LOC100799725 TPR_REGION domain-containing protein, Glycine max

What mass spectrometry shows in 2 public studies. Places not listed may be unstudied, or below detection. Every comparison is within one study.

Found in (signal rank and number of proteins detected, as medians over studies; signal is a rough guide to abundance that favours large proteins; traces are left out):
alternative protein food | #2800 of 4300 (1 study)
root | #3600 of 5500 (1 study)

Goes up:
flooding (2 days) vs non-flooded, in wild type, in roots including hypocotyl of 4-day-old soybean seedlings, cultivar Enrei: 2-fold (n=3)
flooding (2 days) vs non-flooded, in mutant line, in roots including hypocotyl of 4-day-old soybean seedlings, flooding-tolerant mutant line: 1.7-fold (n=3)